## Homo sapiens GPAT3 – Glycerol-3-phosphate acyltransferase 3 (entries 1 to 183 of 366)

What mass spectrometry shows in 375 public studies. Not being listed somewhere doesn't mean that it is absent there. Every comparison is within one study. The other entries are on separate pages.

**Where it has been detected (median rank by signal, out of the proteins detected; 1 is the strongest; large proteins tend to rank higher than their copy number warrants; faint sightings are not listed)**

* SU.86.86 cells | #1100 of 7900 (1 study)
* jejunal enterocytes | #1100 of 6200 (1 study)
* glioblastoma primary cells | #880 of 3200 (1 study)
* SCaBER cells | #1300 of 5400 (1 study)
* HCCLM3 cells | #1300 of 5800 (1 study)
* HSMM-C3 cells | #1200 of 4100 (1 study)
* QBI-293 cells | #1600 of 7000 (1 study)
* jejunal mucosa | #1500 of 6400 (1 study)
* soleus muscle | #1500 of 5800 (1 study)
* urothelial tumor cells | #1200 of 3700 (1 study)
* iPSC-derived neural stem cells | #780 of 1500 (1 study)
* cardiac organoids | #1700 of 6600 (1 study)
* iPSC-derived neural stem cells (Homo sapiens with Dengue virus) | #800 of 1500 (1 study)
* LN-229 cells | #1100 of 2900 (1 study)
* proximal tubular epithelial cells | #1700 of 6400 (1 study)
* right ventricle myocardium | #1100 of 2600 (1 study)
* U-87 MG cells | #1900 of 7900 (2 studies, 1300 to 2500)
* right atrial appendage | #1400 of 3900 (1 study)
* glioblastoma stem cells | #1200 of 2900 (2 studies, 750 to 1600)
* monocyte-derived macrophages | #1500 of 4300 (7 studies, 600 to 4000)
* interventricular septum | #1700 of 5400 (1 study)
* left ventricle myocardium | #1200 of 2700 (1 study)
* NUGC-4 cells | #1100 of 2300 (1 study)
* kidney tubulointerstitium | #1900 of 6800 (1 study)
* Capan-2 cells | #1700 of 4900 (1 study)
* HPAF-II cells | #1700 of 4900 (1 study)
* A375R cells | #1800 of 5600 (1 study)
* urothelial tumoroids | #1500 of 3800 (1 study)
* kidney tubules | #1700 of 5000 (1 study)
* iPSC-derived neural stem cells (Homo sapiens with Zika virus) | #960 of 1500 (1 study)
* LM2 cells | #2200 of 7400 (1 study)
* neutrophils | #1400 of 3200 (3 studies, 1100 to 1800)
* T cells | #1900 of 5300 (2 studies)
* blood neutrophils | #1700 of 3900 (8 studies, middle half 1200 to 1900)
* Flp-In T-REx 293 cells | #2400 of 8300 (1 study)
* HT-1080 cells | #1900 of 5000 (5 studies, 1100 to 3200)
* NCI-H2030 cells | #2100 of 5600 (2 studies, 1700 to 2400)
* Huh1 cells | #2100 of 5900 (2 studies)
* myocardium | #2100 of 6000 (1 study)
* A549 cells (Homo sapiens with Simian adenovirus Y25 with Severe acute respiratory syndrome coronavirus 2) | #2200 of 6400 (1 study)
* left ventricle | #2000 of 5000 (5 studies, 1700 to 2900)
* glioma stem cells | #2300 of 7000 (3 studies, 2300 to 5500)
* skin mast cells | #1500 of 2900 (1 study)
* PEO1 cells | #2300 of 6300 (1 study)
* GAMG cells | #2500 of 7400 (1 study)
* iPSC-derived microglia | #2400 of 6700 (2 studies, 1600 to 3200)
* PSN1 cells | #2800 of 8900 (1 study)
* SK-MEL-28 cells | #3100 of 11000 (1 study)
* kidney | #2100 of 5200 (2 studies, 1800 to 2400)
* SK-MEL-147 cells | #2700 of 8000 (1 study)
* heart left ventricle | #2200 of 5500 (3 studies, 1500 to 2300)
* HPNE cells | #2100 of 4900 (1 study)
* renal proximal tubular epithelial cells (Homo sapiens with BK polyomavirus) | #2600 of 7500 (1 study)
* placenta barrier model | #2600 of 7000 (1 study)
* renal proximal tubular epithelial cells | #2700 of 7500 (1 study)
* H1299 cells | #2700 of 7300 (3 studies, 1300 to 3900)
* ovarian clear cell carcinoma cells | #2500 of 6100 (1 study)
* pancreatic cancer cells | #2700 of 7000 (2 studies, 2300 to 3000)
* A549 cells (Homo sapiens with Influenza A virus) | #3000 of 8600 (3 studies, 1700 to 4200)
* MIA PaCa-2 cells | #2500 of 6100 (8 studies, middle half 2000 to 2900)
* low-grade serous ovarian cancer cells | #1900 of 3400 (1 study)
* colorectal cancer organoids | #2600 of 6400 (1 study)
* A375 cells | #2500 of 6000 (13 studies, middle half 2000 to 3000)
* monocytes | #2100 of 3900 (1 study)
* cultured cancer cells | #3000 of 8300 (1 study)
* H4 cells | #2400 of 5100 (1 study)
* THP-1 macrophages (Homo sapiens with Vaccinia virus) | #2900 of 7200 (1 study)
* Huh7 cells | #2900 of 7000 (4 studies, 1900 to 5000)
* MDA-MB-231-LM2 cells | #2600 of 5600 (1 study)
* heart | #2300 of 4300 (2 studies, 2200 to 2300)
* mature monocyte-derived dendritic cells (Homo sapiens with human herpesvirus 2) | #2100 of 3800 (1 study)
* HCT116 cells | #2700 of 6300 (21 studies, middle half 2200 to 3200)
* MDA-MB-231 cells | #2400 of 5000 (24 studies, middle half 1700 to 2800)
* U2OS cells | #3100 of 7800 (6 studies, 2500 to 6200)
* OE33 cells | #2600 of 5500 (1 study)
* low-density neutrophils | #2000 of 3100 (1 study)
* KM12 cells | #2900 of 6700 (1 study)
* adipose tissue mast cells | #2000 of 3000 (1 study)
* A549-ACE2 cells | #2800 of 6000 (2 studies, 2000 to 3600)
* iPSC-derived cardiomyocytes | #3000 of 7100 (2 studies, 2200 to 3900)
* HepG2 cells | #3300 of 8200 (7 studies, 1700 to 6400)
* A549-ACE2 cells (Homo sapiens with Severe acute respiratory syndrome coronavirus 2) | #2800 of 6000 (2 studies, 1700 to 3900)
* microglia | #3100 of 7200 (1 study)
* ileum | #2200 of 3500 (1 study)
* OE19 cells | #2100 of 3200 (1 study)
* SKOV3-IP1 cells | #3000 of 6300 (1 study)
* skin fibroblasts | #2500 of 4500 (1 study)
* skin-derived mast cells | #2400 of 4100 (1 study)
* A549 cells (Homo sapiens with Human adenovirus C serotype 5) | #2800 of 5600 (1 study)
* granulosa cells | #2900 of 5700 (1 study)
* DU145 cells | #3000 of 6200 (2 studies, 2800 to 3300)
* H441 cells | #3400 of 7700 (2 studies, 2400 to 4400)
* monocyte-derived mature dendritic cells (Homo sapiens with Human alphaherpesvirus 2) | #2400 of 3900 (1 study)
* HT-29 cells | #3400 of 7500 (3 studies, 1400 to 6600)
* MFM223 and MDA-MB-231 cells | #3300 of 6900 (1 study)
* SNU-C5 cells (Homo sapiens with Escherichia coli) | #3700 of 9100 (1 study)
* GP2d cells | #3100 of 6200 (1 study)
* intestinal organoid monolayers (Homo sapiens with microbial community) | #3200 of 6300 (1 study)
* 143B cells | #2700 of 4500 (1 study)
* kidney cortex | #3100 of 6200 (1 study)
* HAP1 cells | #3400 of 7100 (8 studies, middle half 2800 to 3900)
* skeletal muscle | #2700 of 4700 (3 studies, 2300 to 3000)
* luminal progenitor cells | #3100 of 5800 (1 study)
* SNU-C5 cells | #3600 of 8000 (1 study)
* Huh7 cells (Homo sapiens with MERS coronavirus) | #3400 of 6900 (1 study)
* OV231 cells | #3400 of 7200 (1 study)
* tumor pericytes | #3000 of 5600 (1 study)
* AsPC-1 cells | #3400 of 6700 (1 study)
* EBC-1 cells | #3500 of 7100 (1 study)
* RH36 cells | #2700 of 4300 (1 study)
* monocyte-derived mature dendritic cells | #2600 of 3900 (1 study)
* glioblastoma cells | #3400 of 6700 (2 studies, 2000 to 4900)
* THP-1 macrophages | #3100 of 5500 (5 studies, 2800 to 3600)
* peripheral blood leukemia cells | #3200 of 5500 (1 study)
* intermediate monocytes | #2700 of 4100 (1 study)
* PANC-1 cells | #3600 of 7200 (4 studies, 2000 to 5000)
* monocyte-derived mature dendritic cells (Homo sapiens with Human alphaherpesvirus 1) | #2700 of 3900 (1 study)
* H460 cells | #3000 of 4800 (2 studies, 1800 to 4100)
* BT-20 cells | #3900 of 8100 (1 study)
* A549 cells (Homo sapiens with Severe acute respiratory syndrome coronavirus 2) | #2900 of 4500 (3 studies, 2000 to 5100)
* Huh7 cells (Homo sapiens with SARS coronavirus) | #3500 of 6500 (1 study)
* endothelial colony forming cells | #4000 of 8300 (1 study)
* choroid plexus organoids | #3500 of 6300 (1 study)
* colon goblet cells | #3700 of 6800 (1 study)
* acute myeloid leukemia cells | #2900 of 4300 (1 study)
* LS174T cells | #3500 of 6000 (1 study)
* MelJuSo cells | #3200 of 5000 (2 studies, 2200 to 4200)
* cultured adipocytes | #3500 of 6000 (1 study)
* AML blasts | #3400 of 5800 (2 studies, 3300 to 3500)
* SUM159PT cells | #3400 of 5600 (4 studies, 3000 to 3600)
* right atrium | #3300 of 5200 (2 studies, 3100 to 3500)
* peripheral blood AML blasts | #3400 of 5500 (1 study)
* SKM-1 cells | #3500 of 6000 (1 study)
* SK-MEL-2 cells | #3800 of 6600 (1 study)
* hTERT RPE-1 cells | #4100 of 7800 (2 studies, 2700 to 5500)
* hepatocytes | #3300 of 5100 (1 study)
* A549 cells | #4000 of 7300 (17 studies, middle half 2800 to 4500)
* mobilized peripheral blood CD34+ cells | #4300 of 8300 (1 study)
* LPS141 cells | #3900 of 6600 (1 study)
* EGI-1 cells | #3600 of 5800 (1 study)
* K562 cells | #4100 of 7500 (6 studies, 1900 to 5200)
* NCI-H1568 cells | #4000 of 7200 (1 study)
* KM12C cells | #4000 of 6800 (1 study)
* cancer cell lines | #3900 of 6600 (1 study)
* left atrium | #3500 of 5300 (1 study)
* MD55A3 cells | #4200 of 7700 (1 study)
* Caco-2 cells (Homo sapiens with Severe acute respiratory syndrome coronavirus 2) | #3500 of 5200 (1 study)
* AML cells | #3800 of 6000 (1 study)
* CD4+ CAR-T cells | #3500 of 5100 (1 study)
* HaCaT cells | #4600 of 8400 (3 studies, 3300 to 6000)
* DLD-1 cells | #4700 of 8900 (3 studies, 3200 to 5200)
* organotypic epidermis | #4100 of 6700 (1 study)
* LS1034 cells | #4400 of 7900 (1 study)
* transplanted colon organoids | #4100 of 6700 (1 study)
* iPSC-derived macrophages | #3700 of 5300 (3 studies, 1800 to 5200)
* 1321N1 cells | #5300 of 11000 (1 study)
* PC-3 cells | #4400 of 7500 (3 studies, 2200 to 4900)
* NCI-H1975 cells | #4500 of 7900 (1 study)
* pancreatic islets | #4200 of 6900 (1 study)
* A549-ACE2 cells (Homo sapiens with Severe acute respiratory syndrome-related coronavirus) | #3900 of 5700 (1 study)
* thoracic aorta | #4300 of 6800 (1 study)
* HPAC cells | #4100 of 6100 (1 study)
* cervical squamous cell carcinoma cells | #4200 of 6300 (1 study)
* leukemic stem/progenitor cells | #4600 of 7800 (1 study)
* HEK293 cells | #4700 of 8200 (10 studies, middle half 3600 to 5400)
* Ishikawa cells | #4300 of 6800 (1 study)
* RD cells | #4600 of 7700 (2 studies, 2800 to 6400)
* RKO cells | #4000 of 5800 (2 studies, 2900 to 5100)
* HaCaT cells (Homo sapiens with Human alphaherpesvirus 1) | #4000 of 5800 (1 study)
* ovarian tumor | #5000 of 8900 (1 study)
* SNU-387 cells | #4200 of 6300 (2 studies, 3100 to 5300)
* U937 cells | #4500 of 7300 (1 study)
* peripheral blood mononuclear cells | #4100 of 5900 (1 study)
* 1BR3-hTERT cells | #4600 of 7400 (1 study)
* T-REx-293 cells | #5100 of 8900 (1 study)
* HEK293T cells | #4600 of 7300 (5 studies, 3400 to 6300)
* SW1990 cells | #4500 of 7000 (1 study)
* gastric cancer cell lines | #4700 of 7500 (1 study)
* liver | #4600 of 6900 (2 studies, 3800 to 5300)
* SNU-423 cells | #4500 of 6600 (1 study)
* OV81.2 cells | #4700 of 7200 (1 study)
* liver sinusoidal endothelial cells | #4600 of 6800 (1 study)
* urothelial cells | #4800 of 7500 (1 study)